## Mus musculus Bbx – HMG box transcription factor BBX [Q8VBW5]

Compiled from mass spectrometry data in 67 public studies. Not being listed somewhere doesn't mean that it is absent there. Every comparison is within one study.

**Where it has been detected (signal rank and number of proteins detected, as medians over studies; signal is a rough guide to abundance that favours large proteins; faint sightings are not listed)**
- E0771 cells  rank 1500 of 6000 (1 study)
- ML-1 cells  rank 2000 of 7000 (1 study)
- LLC cells  rank 2400 of 5500 (1 study)
- NIH-3T3 cells  rank 2700 of 6200 (2 studies, 2400 to 3000)
- MH22a cells  rank 2700 of 6300 (1 study)
- B cells  rank 3100 of 7500 (1 study)
- lymph node T cells  rank 3100 of 7000 (1 study)
- muscle stem cells  rank 3400 of 6900 (1 study)
- embryonic fibroblasts  rank 3700 of 7300 (4 studies, 3300 to 5400)
- ovary  rank 3900 of 7900 (1 study)
- round spermatids  rank 3500 of 6100 (2 studies, 3000 to 4000)
- testis  rank 4000 of 7800 (4 studies, 3400 to 6800)
- Th2 cells  rank 4000 of 7200 (2 studies, 4000 to 4100)
- CD8+ T cells  rank 4000 of 6800 (4 studies, 3600 to 4600)
- mini-oocytes  rank 3900 of 6000 (1 study)
- BMA3.1A7 cells  rank 3800 of 5500 (1 study)
- spermatocytes  rank 4300 of 7000 (1 study)
- mast cells  rank 4200 of 6600 (1 study)
- activated B cells  rank 4600 of 7800 (2 studies, 4600 to 4700)
- embryonic stem cells  rank 4300 of 6400 (5 studies, 2900 to 5000)
- IMG microglial cells  rank 4800 of 7700 (2 studies, 4700 to 4800)
- glomerulus  rank 4700 of 7400 (2 studies, 3900 to 5400)
- CD4+ T cells  rank 4600 of 7100 (3 studies, 4400 to 5000)
- microglia  rank 4800 of 7000 (1 study)
- glomeruli  rank 5700 of 9700 (1 study)
- retina  rank 5200 of 7700 (1 study)
- T cells  rank 5100 of 7400 (1 study)
- hepatoma cells  rank 5500 of 8600 (1 study)
- bone marrow-derived macrophages  rank 5400 of 7800 (1 study)
- liver  rank 5800 of 8500 (2 studies, 4200 to 7300)
- lung  rank 6000 of 9100 (2 studies, 5400 to 6700)
- kidney  rank 6900 of 11000 (1 study)

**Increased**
- MYCi361 vs untreated, both activated — primary B cells from mouse lymph nodes — 2.1× (n=3)
- LPS and IL-4 (24 h) vs naive — CD19+ B cells sorted from lymph nodes of adult C57BL/6 mice — 1.7× (n=3)
- TLR9 ligand added vs none, in wild-type B cells stimulated with anti-IgM and anti-CD40 — splenic CD23+ B cells from mice, purified and stimulated in vitro — 1.3× (n=4)
- TLR9 ligand added vs none, in Rock1 knockout B cells stimulated with anti-IgM and anti-CD40 — splenic CD23+ B cells from mice, purified and stimulated in vitro — 1.3× (n=4)
- anti-CD40 + IL-4 (40 h) vs naive — B cells purified from lymph nodes of adult C57BL/6 mice — 2.5× (n=3)
- DSS colitis day 80 vs healthy — decellularized extracellular matrix of colon from mice — 7.5× (n=5)
- Pam3CSK4 (100 ng/mL, 6 h) vs untreated — immortalized bone-marrow-derived macrophages from mice — 4.2× (n=3)
- Pam3CSK4 priming then transfected Kdo2-lipid A vs untreated — immortalized bone-marrow-derived macrophages from mice — 2.5× (n=3)
- NPLC0393 vs no NPLC0393, both with CCl4 — liver of male C57BL/6 mice — 2× (n=3)
- tirapazamine-resistant subline (kept in 5 µM tirapazamine) vs parental line — mouse MH22a hepatoma cells — 1.5× (n=3)
- Psmb7 knockout vs ROSA control knockout, both stimulated with LPS — RAW264.7-Dox-Cas9 mouse macrophage cells with Cas9 induced by doxycycline — 1.5× (n=3)
- round spermatids vs late diplotene spermatocytes — sorted male germ cells from mouse testis — quantified only in Round spermatids (n=3)

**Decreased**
- 4 weeks vs 1 week of age — kidney of C57BL/6J mice — 1.5× (n=10)
- CCl4 vs olive oil control — liver of male C57BL/6 mice — 1.9× (n=3)
- postnatal day 5 vs day 2 — oocytes isolated from mouse ovaries — quantified only in P2 (n=6)
- early pachytene vs zygotene spermatocytes — sorted male germ cells from mouse testis — 3.1× (n=3)

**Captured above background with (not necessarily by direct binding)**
- Mta2-GFP pull-down vs untagged control pull-down — anti-GFP pull-downs from nuclear extracts of mouse E14 embryonic stem cells — quantified only in Mta2 bait (n=3, technical repeats)
- Mta2-GFP pull-down vs untagged control pull-down, both after Mbd3 deletion — anti-GFP pull-downs from nuclear extracts of mouse E14 embryonic stem cells — quantified only in Mta2 bait Mbd3 deleted (n=3, technical repeats)
- CBX7 reader-BASU pull-down vs nuclear BASU alone — streptavidin pull-downs of nuclear lysates from mouse embryonic stem cells expressing BASU-tagged constructs — 3.3× (n=4)
- CBX7-TAF3 dual reader-BASU pull-down vs nuclear BASU alone — streptavidin pull-downs of nuclear lysates from mouse embryonic stem cells expressing BASU-tagged constructs — 7.9× (n=4)
- TAF3 reader-BASU pull-down vs nuclear BASU alone — streptavidin pull-downs of nuclear lysates from mouse embryonic stem cells expressing BASU-tagged constructs — 10× (n=4)
- MBD1 MBD reader-BASU pull-down vs nuclear BASU alone — streptavidin pull-downs of nuclear lysates from mouse embryonic stem cells expressing BASU-tagged constructs — 2.1× (n=4)
- MBD3-3xFLAG pull-down vs untagged control pull-down — anti-FLAG pull-downs from nuclear extract of mouse epiblast stem cells — quantified only in MBD3-FLAG (n=3)
- Biotin-pd7SK pull-down vs scrambled Biotin-scr control — streptavidin pull-downs with biotinylated RNA oligonucleotides from lysate of mouse NSC-34 cells — 6.9× (n=3)

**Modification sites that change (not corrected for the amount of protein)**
- S159 phosphorylation (Q8VBW5): insulin stimulation vs no insulin, both untreated — 3T3-L1 adipocytes differentiated in culture from fibroblasts — 4.5× higher (n=4)
- S159 phosphorylation (Q8VBW5): insulin (100 nM, 10 min) vs no insulin, in control cells — mouse 3T3-L1 adipocytes differentiated in culture — 5.5× higher (n=6)
- S159 phosphorylation (Q8VBW5): insulin (100 nM, 10 min) vs no insulin, in dexamethasone-treated cells — mouse 3T3-L1 adipocytes differentiated in culture — 4.5× higher (n=4)
- S159 phosphorylation (Q8VBW5): insulin (100 nM, 10 min) vs no insulin, in TNF-treated cells — mouse 3T3-L1 adipocytes differentiated in culture — 3.3× higher (n=4)
- S159 phosphorylation (Q8VBW5): insulin (100 nM, 10 min) vs no insulin, in MPQ-treated cells — mouse 3T3-L1 adipocytes differentiated in culture — 5.7× higher (n=4); this study has 4 more such comparisons
- S159 phosphorylation (Q8VBW5): EPO vs untreated, wild-type JAK2 — mouse Ba/F3 pro-B cells expressing JAK2 — 2.5× higher (n=4)
- S159 phosphorylation (Q8VBW5): Ybx1 shRNA knockdown vs non-targeting shRNA — mouse Ba/F3 pro-B cells expressing JAK2 V617F — 1.7× lower (n=4)
- S159 phosphorylation (Q8VBW5): 72 h of epiblast-like cell induction vs untreated — mouse embryonic stem cells (E14TG2a) differentiated towards epiblast-like cells — 2.6× higher (n=4)
- S159 phosphorylation (Q8VBW5): 32 °C vs 37 °C, both in 350 mOsm/l medium — quiescent primary lung fibroblasts from mice, grown to confluence in culture — 1.9× lower (n=2)
- S242 phosphorylation (Q8VBW5): insulin stimulation vs no insulin, both untreated — 3T3-L1 adipocytes differentiated in culture from fibroblasts — 3.6× higher (n=4)
- S242 phosphorylation (Q8VBW5): insulin (100 nM, 10 min) vs no insulin, in control cells — mouse 3T3-L1 adipocytes differentiated in culture — 2.5× higher (n=6)
- S242 phosphorylation (Q8VBW5): insulin (100 nM, 10 min) vs no insulin, in dexamethasone-treated cells — mouse 3T3-L1 adipocytes differentiated in culture — 2.1× higher (n=4)
- S242 phosphorylation (Q8VBW5): insulin (100 nM, 10 min) vs no insulin, in MPQ-treated cells — mouse 3T3-L1 adipocytes differentiated in culture — 2.7× higher (n=4)
- S242 phosphorylation (Q8VBW5): insulin (100 nM, 10 min) vs no insulin, in antimycin A-treated cells — mouse 3T3-L1 adipocytes differentiated in culture — 1.8× higher (n=4); this study has 2 more such comparisons
- S242 phosphorylation (Q8VBW5): 4OHT induction of cRAF-ErT2 (2 h) vs non-induced, both with DMSO — Erk1-knockout, Erk2-null mouse embryonic stem cells expressing analogue-sensitive Erk2 Q103A and inducible cRAF-ErT2 — 2.5× higher (n=3)
- S242 phosphorylation (Q8VBW5): 1-NM-PP1 vs DMSO pretreatment, both with 4OHT induction — Erk1-knockout, Erk2-null mouse embryonic stem cells expressing analogue-sensitive Erk2 Q103A and inducible cRAF-ErT2 — 1.9× lower (n=3)
- S242 phosphorylation (Q8VBW5): 32 °C vs 37 °C, both in 350 mOsm/l medium — quiescent primary lung fibroblasts from mice, grown to confluence in culture — 1.8× lower (n=2)
- S242 phosphorylation (Q8VBW5): BVD-523 vs no inhibitor, Erk1 R84S, day 3 — mouse NIH3T3 cell clones stably expressing human Erk1 — 5.4× lower (n=3)
- S476 phosphorylation (Q8VBW5): 32 °C vs 37 °C, both in 350 mOsm/l medium — quiescent primary lung fibroblasts from mice, grown to confluence in culture — 1.7× lower (n=2)
- S701 phosphorylation (Q8VBW5): insulin (100 nM, 10 min) vs no insulin, in dexamethasone-treated cells — mouse 3T3-L1 adipocytes differentiated in culture — 3× higher (n=4)
- S811 phosphorylation (Q8VBW5): dexamethasone vs untreated, both insulin-stimulated — mouse 3T3-L1 adipocytes differentiated in culture — 1.9× higher (n=4)
- S811 phosphorylation (Q8VBW5): dexamethasone vs untreated, both unstimulated — mouse 3T3-L1 adipocytes differentiated in culture — 1.7× higher (n=4)
- S811 phosphorylation (Q8VBW5): ruxolitinib and EPO vs EPO alone, wild-type JAK2 — mouse Ba/F3 pro-B cells expressing JAK2 — 1.7× higher (n=4)
- S811 phosphorylation (Q8VBW5): day 3 vs day 1 after plating, wild-type Erk1 — mouse NIH3T3 cell clones stably expressing human Erk1 — 1.9× higher (n=3)
- T161 phosphorylation (Q8VBW5): ruxolitinib and EPO vs EPO alone, wild-type JAK2 — mouse Ba/F3 pro-B cells expressing JAK2 — 3× lower (n=4)